Title: Zea mays LOC100282023, Peptide-methionine (R)-S-oxide reductase [B6T2N3]

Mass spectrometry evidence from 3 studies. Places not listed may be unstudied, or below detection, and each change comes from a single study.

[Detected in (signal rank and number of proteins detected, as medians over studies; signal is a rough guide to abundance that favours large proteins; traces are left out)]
* leaf (Zea mays with Bipolaris maydis)  #210 of 680 (1 study)
* leaf  #530 of 1700 (1 study)

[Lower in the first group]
* drought (10 days) vs well-watered, in inbred B73, in RuBisCO-depleted leaf extracts of maize inbred B73: 1.5× (n=3)